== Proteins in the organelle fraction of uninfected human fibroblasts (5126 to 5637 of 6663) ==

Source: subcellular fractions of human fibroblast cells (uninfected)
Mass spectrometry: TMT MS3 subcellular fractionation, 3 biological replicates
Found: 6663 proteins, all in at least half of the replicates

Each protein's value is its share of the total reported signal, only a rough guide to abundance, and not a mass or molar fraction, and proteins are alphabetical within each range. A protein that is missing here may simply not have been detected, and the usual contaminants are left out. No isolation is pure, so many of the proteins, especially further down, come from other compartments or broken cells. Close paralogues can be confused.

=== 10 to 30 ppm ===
ABCC5, ATP-binding cassette sub-family C member 5
ABLIM1, Actin-binding LIM protein 1
ACBD6, Acyl-CoA-binding domain-containing protein 6
ACTR1B, Beta-centractin
ACTR8, Actin-related protein 8
ADAMTS2, A disintegrin and metalloproteinase with thrombospondin motifs 2
ADCY3, Adenylate cyclase type 3
ADISSP, Adipose-secreted signaling protein
ADO, 2-aminoethanethiol dioxygenase
ADPRS, ADP-ribosylhydrolase ARH3
AFAP1L1, Actin filament-associated protein 1-like 1
AFF3, AF4/FMR2 family member 3
AGPAT2, 1-acyl-sn-glycerol-3-phosphate acyltransferase beta
AJUBA, LIM domain-containing protein ajuba
AK6, Adenylate kinase isoenzyme 6
AKT3, RAC-gamma serine/threonine-protein kinase
ALAD, Delta-aminolevulinic acid dehydratase
ALG13, UDP-N-acetylglucosamine transferase subunit ALG13
ALKBH5, RNA demethylase ALKBH5
ALKBH8, tRNA (carboxymethyluridine(34)-5-O)-methyltransferase ALKBH8
ALPL, Alkaline phosphatase, tissue-nonspecific isozyme
ANAPC16, Anaphase-promoting complex subunit 16
ANAPC2, Anaphase-promoting complex subunit 2
ANGEL2, Protein angel homolog 2
ANGPTL2, Angiopoietin-related protein 2
ANKIB1, Ankyrin repeat and IBR domain-containing protein 1
ANKRD11, Ankyrin repeat domain-containing protein 11
ANKRD44, Serine/threonine-protein phosphatase 6 regulatory ankyrin repeat subunit B
AP1S2, AP-1 complex subunit sigma-2
APOL6, Apolipoprotein L6
ARB2A, Cotranscriptional regulator ARB2A
ARHGAP28, Rho GTPase-activating protein 28
ARL8A, ADP-ribosylation factor-like protein 8A
ARSK, Arylsulfatase K
ATAD5, ATPase family AAA domain-containing protein 5
ATF1, Cyclic AMP-dependent transcription factor ATF-1
ATP11A, Phospholipid-transporting ATPase IH
ATP5F1E, ATP synthase F(1) complex subunit epsilon, mitochondrial
ATP6V1F, V-type proton ATPase subunit F
ATP6V1G1, V-type proton ATPase subunit G 1
B3GALT6, Beta-1,3-galactosyltransferase 6
BAG1, BAG family molecular chaperone regulator 1
BAP1, Ubiquitin carboxyl-terminal hydrolase BAP1
BARD1, BRCA1-associated RING domain protein 1
BCL10, B-cell lymphoma/leukemia 10
BDH1, D-beta-hydroxybutyrate dehydrogenase, mitochondrial
BID, BH3-interacting domain death agonist
BLOC1S2, Biogenesis of lysosome-related organelles complex 1 subunit 2
BLOC1S6, Biogenesis of lysosome-related organelles complex 1 subunit 6
BOLA2, BolA-like protein 2
BORCS7, BLOC-1-related complex subunit 7
BRAT1, Integrator complex assembly factor BRAT1
BRD2, Bromodomain-containing protein 2
BRD7, Bromodomain-containing protein 7
BRD8, Bromodomain-containing protein 8
C12orf57, Protein C10
C2CD2L, Phospholipid transfer protein C2CD2L
C2orf69, Mitochondrial protein C2orf69
CA12, Carbonic anhydrase 12
CABIN1, Calcineurin-binding protein cabin-1
CALCOCO1, Calcium-binding and coiled-coil domain-containing protein 1
CALHM2, Calcium homeostasis modulator protein 2
CAMKK2, Calcium/calmodulin-dependent protein kinase kinase 2
CBX8, Chromobox protein homolog 8
CCDC127, Coiled-coil domain-containing protein 127
CCDC167, Coiled-coil domain-containing protein 167
CCDC57, Coiled-coil domain-containing protein 57
CCDC71L, Coiled-coil domain-containing protein 71L
CCDC91, Coiled-coil domain-containing protein 91
CCDC97, Coiled-coil domain-containing protein 97
CCM2, Cerebral cavernous malformations 2 protein
CCNK, Cyclin-K
CCNT1, Cyclin-T1
CCNY, Cyclin-Y
CDC25C, M-phase inducer phosphatase 3
CDC7, Cell division cycle 7-related protein kinase
CDCA5, Sororin
CDCA7L, Cell division cycle-associated 7-like protein
CDKN2C, Cyclin-dependent kinase 4 inhibitor C
CDR2L, Cerebellar degeneration-related protein 2-like
CDYL, Chromodomain Y-like protein
CENPI, Centromere protein I
CFAP20, Cilia- and flagella-associated protein 20
CFAP97, Cilia- and flagella-associated protein 97
CHCHD5, Coiled-coil-helix-coiled-coil-helix domain-containing protein 5
CHD7, Chromodomain-helicase-DNA-binding protein 7
CHEK2, Serine/threonine-protein kinase Chk2
CHM, Rab proteins geranylgeranyltransferase component A 1
CHMP3, Charged multivesicular body protein 3
CHMP4C, Charged multivesicular body protein 4c
CHMP5, Charged multivesicular body protein 5
CHTOP, Chromatin target of PRMT1 protein
CLDND1, Claudin domain-containing protein 1
CLNS1A, Methylosome subunit pICln
CLUAP1, Clusterin-associated protein 1
CMIP, C-Maf-inducing protein
CNNM3, Metal transporter CNNM3
COPZ2, Coatomer subunit zeta-2
COQ3, Ubiquinone biosynthesis O-methyltransferase, mitochondrial
COX18, Cytochrome c oxidase assembly protein COX18, mitochondrial
COX20, Cytochrome c oxidase assembly protein COX20, mitochondrial
COX6A1, Cytochrome c oxidase subunit 6A1, mitochondrial
CPSF4, Cleavage and polyadenylation specificity factor subunit 4
CRBN, Protein cereblon
CSPP1, Centrosome and spindle pole-associated protein 1
CTDSP2, Carboxy-terminal domain RNA polymerase II polypeptide A small phosphatase 2
CUSTOS, Protein CUSTOS
CWC15, Spliceosome-associated protein CWC15 homolog
CWC25, Pre-mRNA-splicing factor CWC25 homolog
CYBA, Cytochrome b-245 light chain
CYBC1, Cytochrome b-245 chaperone 1
CYGB, Cytoglobin
DCAF16, DDB1- and CUL4-associated factor 16
DENND5B, DENN domain-containing protein 5B
DENND6A, Protein DENND6A
DGKZ, Diacylglycerol kinase zeta
DHDDS, Dehydrodolichyl diphosphate synthase complex subunit DHDDS
DHX35, Probable ATP-dependent RNA helicase DHX35
DOCK6, Dedicator of cytokinesis protein 6
DSN1, Kinetochore-associated protein DSN1 homolog
E2F4, Transcription factor E2F4
EBAG9, Receptor-binding cancer antigen expressed on SiSo cells
EDEM1, ER degradation-enhancing alpha-mannosidase-like protein 1
EEF2K, Eukaryotic elongation factor 2 kinase
EFHD1, EF-hand domain-containing protein D1
ELAVL4, ELAV-like protein 4
ELOVL5, Very long chain fatty acid elongase 5
EMC10, ER membrane protein complex subunit 10
EMSY, BRCA2-interacting transcriptional repressor EMSY
ENTPD6, Ectonucleoside triphosphate diphosphohydrolase 6
ENTPD7, Ectonucleoside triphosphate diphosphohydrolase 7
ENTR1, Endosome-associated-trafficking regulator 1
EPM2AIP1, EPM2A-interacting protein 1
ERCC5, DNA excision repair protein ERCC-5
ERRFI1, ERBB receptor feedback inhibitor 1
EURL, Protein EURL homolog
EVI5L, EVI5-like protein
EXOSC6, Exosome complex component MTR3
EYA3, Protein phosphatase EYA3
FAM118B, Protein FAM118B
FAM76A, Protein FAM76A
FAM76B, Protein FAM76B
FBXO7, F-box only protein 7
FERMT1, Fermitin family homolog 1
FEZ2, Fasciculation and elongation protein zeta-2
FKRP, Ribitol 5-phosphate transferase FKRP
FNBP4, Formin-binding protein 4
FRMD8, FERM domain-containing protein 8
FZD2, Frizzled-2
GAS2L1, GAS2-like protein 1
GEMIN2, Gem-associated protein 2
GEN1, Flap endonuclease GEN homolog 1
GET1, Guided entry of tail-anchored proteins factor 1
GID8, Glucose-induced degradation protein 8 homolog
GMDS, GDP-mannose 4,6 dehydratase
GNE, Bifunctional UDP-N-acetylglucosamine 2-epimerase/N-acetylmannosamine kinase
GNG2, Guanine nucleotide-binding protein G(I)/G(S)/G(O) subunit gamma-2
GPAM, Glycerol-3-phosphate acyltransferase 1, mitochondrial
GPBP1L1, Vasculin-like protein 1
GPS2, G protein pathway suppressor 2
GSTZ1, Maleylacetoacetate isomerase
GTF2E1, General transcription factor IIE subunit 1
H3C15, Histone H3.2
HAUS1, HAUS augmin-like complex subunit 1
HAUS2, HAUS augmin-like complex subunit 2
HDHD2, Haloacid dehalogenase-like hydrolase domain-containing protein 2
HECA, Headcase protein homolog
HGFAC, Hepatocyte growth factor activator serine protease
HIRA, Protein HIRA
HIRIP3, HIRA-interacting protein 3
HIVEP2, Transcription factor HIVEP2
HMGN1, Non-histone chromosomal protein HMG-14
HMGN2, Non-histone chromosomal protein HMG-17
HMGN4, High mobility group nucleosome-binding domain-containing protein 4
HMGN5, High mobility group nucleosome-binding domain-containing protein 5
HRH1, Histamine H1 receptor
HUS1, Checkpoint protein HUS1
HYPK, Huntingtin-interacting protein K
IAH1, Isoamyl acetate-hydrolyzing esterase 1 homolog
ICAM5, Intercellular adhesion molecule 5
IFITM3, Interferon-induced transmembrane protein 3
IFT88, Intraflagellar transport protein 88 homolog
IGFBP6, Insulin-like growth factor-binding protein 6
IGSF8, Immunoglobulin superfamily member 8
IMP3, U3 small nucleolar ribonucleoprotein protein IMP3
IMPACT, Protein IMPACT
INPP1, Inositol polyphosphate 1-phosphatase
INTS14, Integrator complex subunit 14
INTS8, Integrator complex subunit 8
ITGA8, Integrin alpha-8
JMJD6, Bifunctional arginine demethylase and lysyl-hydroxylase JMJD6
JUND, Transcription factor JunD
KEAP1, Kelch-like ECH-associated protein 1
KIAA1191, Putative monooxygenase p33MONOX
KIFAP3, Kinesin-associated protein 3
KLHL22, Kelch-like protein 22
KLHL7, Kelch-like protein 7
KNOP1, Lysine-rich nucleolar protein 1
KXD1, KxDL motif-containing protein 1
L1RE1, LINE-1 retrotransposable element ORF1 protein
L3HYPDH, Trans-3-hydroxy-L-proline dehydratase
L3MBTL3, Lethal(3)malignant brain tumor-like protein 3
LAMA1, Laminin subunit alpha-1
LATS2, Serine/threonine-protein kinase LATS2
LCMT1, Leucine carboxyl methyltransferase 1
LENG1, Leukocyte receptor cluster member 1
LENG8, Leukocyte receptor cluster member 8
LIMK2, LIM domain kinase 2
LLPH, Protein LLP homolog
LRP11, Low-density lipoprotein receptor-related protein 11
LRRC42, Leucine-rich repeat-containing protein 42
LRRN3, Leucine-rich repeat neuronal protein 3
LSM6, U6 snRNA-associated Sm-like protein LSm6
LTBP4, Latent-transforming growth factor beta-binding protein 4
LYST, Lysosomal-trafficking regulator
MAB21L1, Putative nucleotidyltransferase MAB21L1
MAGI3, Membrane-associated guanylate kinase, WW and PDZ domain-containing protein 3
MAK16, Protein MAK16 homolog
MAP2K4, Dual specificity mitogen-activated protein kinase kinase 4
MAP3K2, Mitogen-activated protein kinase kinase kinase 2
MAP3K3, Mitogen-activated protein kinase kinase kinase 3
MAP3K5, Mitogen-activated protein kinase kinase kinase 5
MAPKAPK3, MAP kinase-activated protein kinase 3
MAPKBP1, Mitogen-activated protein kinase-binding protein 1
MARK4, MAP/microtubule affinity-regulating kinase 4
MARVELD1, MARVEL domain-containing protein 1
MAU2, MAU2 chromatid cohesion factor homolog
MBD1, Methyl-CpG-binding domain protein 1
MBD4, Methyl-CpG-binding domain protein 4
MBTPS1, Membrane-bound transcription factor site-1 protease
MCL1, Induced myeloid leukemia cell differentiation protein Mcl-1
MECP2, Methyl-CpG-binding protein 2
MED27, Mediator of RNA polymerase II transcription subunit 27
MED29, Mediator of RNA polymerase II transcription subunit 29
MED4, Mediator of RNA polymerase II transcription subunit 4
MEGF6, Multiple epidermal growth factor-like domains protein 6
METTL1, tRNA (guanine-N(7)-)-methyltransferase
METTL14, N(6)-adenosine-methyltransferase non-catalytic subunit METTL14
MFSD10, Major facilitator superfamily domain-containing protein 10
MIDEAS, Mitotic deacetylase-associated SANT domain protein
MIEF1, Mitochondrial dynamics protein MIEF1
MIEN1, Migration and invasion enhancer 1
MIER1, Mesoderm induction early response protein 1
MMADHC, Cobalamin trafficking protein CblD
MND1, Meiotic nuclear division protein 1 homolog
MOSPD1, Motile sperm domain-containing protein 1
MRPL34, Large ribosomal subunit protein bL34m
MRPL35, Large ribosomal subunit protein bL35m
MRPL55, Large ribosomal subunit protein mL55
MRPS18C, Small ribosomal subunit protein bS18m
MTERF4, Transcription termination factor 4, mitochondrial
MTHFSD, Methenyltetrahydrofolate synthase domain-containing protein
MTNAP1, Mitochondrial nucleoid-associated protein 1
MX2, Interferon-induced GTP-binding protein Mx2
MZT1, Mitotic-spindle organizing protein 1
N4BP1, NEDD4-binding protein 1
NAA38, N-alpha-acetyltransferase 38, NatC auxiliary subunit
NAB2, NGFI-A-binding protein 2
NAPRT, Nicotinate phosphoribosyltransferase
NAT14, Probable N-acetyltransferase 14
NBEAL1, Neurobeachin-like protein 1
NCKIPSD, NCK-interacting protein with SH3 domain
NCOA3, Nuclear receptor coactivator 3
NDUFAF3, NADH dehydrogenase [ubiquinone] 1 alpha subcomplex assembly factor 3
NDUFB8, NADH dehydrogenase [ubiquinone] 1 beta subcomplex subunit 8, mitochondrial
NEMP1, Nuclear envelope integral membrane protein 1
NEURL4, Neuralized-like protein 4
NFATC2IP, NFATC2-interacting protein
NFIX, Nuclear factor 1 X-type
NFYC, Nuclear transcription factor Y subunit gamma
NHSL1, NHS-like protein 1
NLGN1, Neuroligin-1
NOL7, U3 small nucleolar RNA-associated protein NOL7
NR2C2, Nuclear receptor subfamily 2 group C member 2
NRBP2, Nuclear receptor-binding protein 2
NRF1, Nuclear respiratory factor 1
NRG1, Pro-neuregulin-1, membrane-bound isoform
NSD1, Histone-lysine N-methyltransferase, H3 lysine-36 specific
NSUN6, tRNA (cytosine(72)-C(5))-methyltransferase NSUN6
NTAN1, Protein N-terminal asparagine amidohydrolase
NTMT1, N-terminal Xaa-Pro-Lys N-methyltransferase 1
NUBP1, Cytosolic Fe-S cluster assembly factor NUBP1
NUS1, Dehydrodolichyl diphosphate synthase complex subunit NUS1
NXT2, NTF2-related export protein 2
OGFRL1, Opioid growth factor receptor-like protein 1
ORC5, Origin recognition complex subunit 5
OTULIN, Ubiquitin thioesterase otulin
OVCA2, Esterase OVCA2
PAFAH1B3, Platelet-activating factor acetylhydrolase IB subunit alpha1
PARL, Presenilin-associated rhomboid-like protein, mitochondrial
PARVB, Beta-parvin
PAXX, Protein PAXX
PBLD, Phenazine biosynthesis-like domain-containing protein
PCBD2, Pterin-4-alpha-carbinolamine dehydratase 2
PCDHGA10, Protocadherin gamma-A10
PCIF1, mRNA (2'-O-methyladenosine-N(6)-)-methyltransferase
PCNP, PEST proteolytic signal-containing nuclear protein
PEAR1, Platelet endothelial aggregation receptor 1
PEX19, Peroxisomal biogenesis factor 19
PEX5, Peroxisomal targeting signal 1 receptor
PHC2, Polyhomeotic-like protein 2
PHETA2, Sesquipedalian-2
PHF5A, PHD finger-like domain-containing protein 5A
PHKA2, Phosphorylase b kinase regulatory subunit alpha, liver isoform
PHRF1, PHD and RING finger domain-containing protein 1
PIGA, Phosphatidylinositol N-acetylglucosaminyltransferase subunit A
PIK3CB, Phosphatidylinositol 4,5-bisphosphate 3-kinase catalytic subunit beta isoform
PIMREG, Protein PIMREG
PITPNM1, Membrane-associated phosphatidylinositol transfer protein 1
PKLR, Pyruvate kinase PKLR
PLCXD3, PI-PLC X domain-containing protein 3
PLEKHF1, Pleckstrin homology domain-containing family F member 1
PLEKHG2, Pleckstrin homology domain-containing family G member 2
PLIN2, Perilipin-2
PLSCR1, Phospholipid scramblase 1
PLSCR3, Phospholipid scramblase 3
PLXNA3, Plexin-A3
PMAIP1, Phorbol-12-myristate-13-acetate-induced protein 1
PMS1, PMS1 protein homolog 1
PNISR, Arginine/serine-rich protein PNISR
POC1A, POC1 centriolar protein homolog A
POLA2, DNA polymerase alpha subunit B
POLE3, DNA polymerase epsilon subunit 3
POLK, DNA polymerase kappa
POLR2G, DNA-directed RNA polymerase II subunit RPB7
POLR2M, DNA-directed RNA polymerase II subunit GRINL1A
POLR3E, DNA-directed RNA polymerase III subunit RPC5
PPP1R35, Protein phosphatase 1 regulatory subunit 35
PRAG1, Inactive tyrosine-protein kinase PRAG1
PRKCE, Protein kinase C epsilon type
PRKCI, Protein kinase C iota type
PRKD3, Serine/threonine-protein kinase D3
PROCR, Endothelial protein C receptor
PRPF38A, Pre-mRNA-splicing factor 38A
PRR12, Proline-rich protein 12
PRRX2, Paired mesoderm homeobox protein 2
PSEN1, Presenilin-1
PSME3IP1, PSME3-interacting protein
PSPH, Phosphoserine phosphatase
PTBP2, Polypyrimidine tract-binding protein 2
PTPN21, Tyrosine-protein phosphatase non-receptor type 21
PYCR3, Pyrroline-5-carboxylate reductase 3
QRICH1, Transcriptional regulator QRICH1
QTRT2, Queuine tRNA-ribosyltransferase accessory subunit 2
R3HDM2, R3H domain-containing protein 2
RAB11FIP2, Rab11 family-interacting protein 2
RAB27B, Ras-related protein Rab-27B
RAB3D, Ras-related protein Rab-3D
RABGAP1L, Rab GTPase-activating protein 1-like
RAD54L2, Helicase ARIP4
RBCK1, RanBP-type and C3HC4-type zinc finger-containing protein 1
RBL1, Retinoblastoma-like protein 1
RBM23, Probable RNA-binding protein 23
RELL1, RELT-like protein 1
RGS12, Regulator of G-protein signaling 12
RIOX2, Ribosomal oxygenase 2
RNASEH2B, Ribonuclease H2 subunit B
RNF113A, E3 ubiquitin-protein ligase RNF113A
RNF123, E3 ubiquitin-protein ligase RNF123
RNF34, E3 ubiquitin-protein ligase RNF34
RPA2, Replication protein A 32 kDa subunit
RPF1, Ribosome production factor 1
RPL22L1, Ribosomal protein eL22-like
RPP38, Ribonuclease P protein subunit p38
RPP40, Ribonuclease P protein subunit p40
RPRD1A, Regulation of nuclear pre-mRNA domain-containing protein 1A
RPRD1B, Regulation of nuclear pre-mRNA domain-containing protein 1B
RPS6KA6, Ribosomal protein S6 kinase alpha-6
RREB1, Ras-responsive element-binding protein 1
RRP36, Ribosomal RNA processing protein 36 homolog
RRP7A, Ribosomal RNA-processing protein 7 homolog A
RSBN1, Lysine-specific demethylase 9
RSRC2, Arginine/serine-rich coiled-coil protein 2
RTL8C, Retrotransposon Gag-like protein 8C
RUNX1, Runt-related transcription factor 1
SAAL1, Protein SAAL1
SALL1, Sal-like protein 1
SC5D, Lathosterol oxidase
SCAF1, Splicing factor, arginine/serine-rich 19
SCYL3, Protein-associating with the carboxyl-terminal domain of ezrin
SDCCAG8, Serologically defined colon cancer antigen 8
SDHAF2, Succinate dehydrogenase assembly factor 2, mitochondrial
SELENOF, Selenoprotein F
SEMA3B, Semaphorin-3B
SEMA4C, Semaphorin-4C
SEPTIN6, Septin-6
SESTD1, SEC14 domain and spectrin repeat-containing protein 1
SFN, 14-3-3 protein sigma
SGF29, SAGA-associated factor 29
SGTB, Small glutamine-rich tetratricopeptide repeat-containing protein beta
SHB, SH2 domain-containing adapter protein B
SHKBP1, SH3KBP1-binding protein 1
SIRT1, NAD-dependent protein deacetylase sirtuin-1
SKA2, Spindle and kinetochore-associated protein 2
SKP2, S-phase kinase-associated protein 2
SLC23A2, Solute carrier family 23 member 2
SLC25A46, Mitochondrial outer membrane protein SLC25A46
SLC35E1, Solute carrier family 35 member E1
SLC35F6, Solute carrier family 35 member F6
SLC39A7, Zinc transporter SLC39A7
SLX9, Ribosome biogenesis protein SLX9 homolog
SMAD5, Mothers against decapentaplegic homolog 5
SNRK, SNF-related serine/threonine-protein kinase
SNU13, NHP2-like protein 1
SNUPN, Snurportin-1
SP1, Transcription factor Sp1
SPAG1, Sperm-associated antigen 1
SPATA20, Spermatogenesis-associated protein 20
SPINDOC, Spindlin interactor and repressor of chromatin-binding protein
SPPL2B, Signal peptide peptidase-like 2B
SPTY2D1, Protein SPT2 homolog
SRPX, Sushi repeat-containing protein SRPX
SRR, Serine racemase
SSH3, Protein phosphatase Slingshot homolog 3
SSX2IP, Afadin- and alpha-actinin-binding protein
STK17A, Serine/threonine-protein kinase 17A
STK17B, Serine/threonine-protein kinase 17B
STOML1, Stomatin-like protein 1
SUMO1, Small ubiquitin-related modifier 1
SUMO3, Small ubiquitin-related modifier 3
SUV39H1, Histone-lysine N-methyltransferase SUV39H1
SYF2, Pre-mRNA-splicing factor SYF2
TAF1, Transcription initiation factor TFIID subunit 1
TBC1D1, TBC1 domain family member 1
TBC1D7, TBC1 domain family member 7
TBL1XR1, F-box-like/WD repeat-containing protein TBL1XR1
TCEAL4, Transcription elongation factor A protein-like 4
TCTN3, Tectonic-3
TENT4B, Terminal nucleotidyltransferase 4B
TFDP1, Transcription factor Dp-1
TFE3, Transcription factor E3
TFR2, Transferrin receptor protein 2
THNSL1, Threonine synthase-like 1
THOC6, THO complex subunit 6
THOC7, THO complex subunit 7
TIMM29, Mitochondrial import inner membrane translocase subunit Tim29
TLK1, Serine/threonine-protein kinase tousled-like 1
TLK2, Serine/threonine-protein kinase tousled-like 2
TMEM223, Transmembrane protein 223
TMEM50A, Transmembrane protein 50A
TMEM51, Transmembrane protein 51
TMEM9B, Transmembrane protein 9B
TMTC1, Protein O-mannosyl-transferase TMTC1
TMUB1, Transmembrane and ubiquitin-like domain-containing protein 1
TNFRSF10B, Tumor necrosis factor receptor superfamily member 10B
TNK2, Activated CDC42 kinase 1
TNRC6C, Trinucleotide repeat-containing gene 6C protein
TONSL, Tonsoku-like protein
TPD52L1, Tumor protein D53
TRADD, Tumor necrosis factor receptor type 1-associated DEATH domain protein
TRAPPC1, Trafficking protein particle complex subunit 1
TRMT112, Multifunctional methyltransferase subunit TRM112-like protein
TRMT61A, tRNA (adenine(58)-N(1))-methyltransferase catalytic subunit TRMT61A
TRMT61B, tRNA (adenine(58)-N(1))-methyltransferase, mitochondrial
TRO, Trophinin
TRPC4, Short transient receptor potential channel 4
TRPM7, Transient receptor potential cation channel subfamily M member 7
TSEN34, tRNA-splicing endonuclease subunit Sen34
TUFT1, Tuftelin
TUT1, Speckle targeted PIP5K1A-regulated poly(A) polymerase
TVP23C, Golgi apparatus membrane protein TVP23 homolog C
UBE2D3, Ubiquitin-conjugating enzyme E2 D3
UBE2G2, Ubiquitin-conjugating enzyme E2 G2
UBE2T, Ubiquitin-conjugating enzyme E2 T
UBE2V2, Ubiquitin-conjugating enzyme E2 variant 2
UBL4A, Ubiquitin-like protein 4A
UBL5, Ubiquitin-like protein 5
UBQLN1, Ubiquilin-1
UBQLN4, Ubiquilin-4
UBR3, E3 ubiquitin-protein ligase UBR3
UBXN8, UBX domain-containing protein 8
UCKL1, Uridine-cytidine kinase-like 1
UHRF2, E3 ubiquitin-protein ligase UHRF2
ULBP2, UL16-binding protein 2
UQCC3, Ubiquinol-cytochrome-c reductase complex assembly factor 3
UQCRFS1, Cytochrome b-c1 complex subunit Rieske, mitochondrial
USP9Y, Ubiquitin carboxyl-terminal hydrolase 9Y
UTP3, Something about silencing protein 10
VANGL1, Vang-like protein 1
VEZF1, Vascular endothelial zinc finger 1
VPS37C, Vacuolar protein sorting-associated protein 37C
VSIR, V-type immunoglobulin domain-containing suppressor of T-cell activation
WAC, WW domain-containing adapter protein with coiled-coil
WBP4, WW domain-binding protein 4
WDR55, WD repeat-containing protein 55
WDR77, Methylosome protein WDR77
WDR81, WD repeat-containing protein 81
WDR89, WD repeat-containing protein 89
WEE1, Wee1-like protein kinase
WWC3, Protein WWC3
YBEY, Endoribonuclease YbeY
YIPF4, Protein YIPF4
YPEL5, Protein yippee-like 5
YRDC, Threonylcarbamoyl-AMP synthase
ZCCHC4, rRNA N(6)-adenosine-methyltransferase ZCCHC4
ZCCHC9, Zinc finger CCHC domain-containing protein 9
ZDHHC20, Palmitoyltransferase ZDHHC20
ZFAND1, AN1-type zinc finger protein 1
ZFC3H1, Zinc finger C3H1 domain-containing protein
ZFYVE27, Protrudin
ZGPAT, Zinc finger CCCH-type with G patch domain-containing protein
ZHX3, Zinc fingers and homeoboxes protein 3
ZMYM2, Zinc finger MYM-type protein 2
ZNF384, Zinc finger protein 384
ZNF451, E3 SUMO-protein ligase ZNF451
ZNF512, Zinc finger protein 512
ZNF512B, Zinc finger protein 512B
ZNF592, Zinc finger protein 592
ZNF629, Zinc finger protein 629
ZNF800, Zinc finger protein 800
ZNF830, Zinc finger protein 830
ZNG1A, Zinc-regulated GTPase metalloprotein activator 1A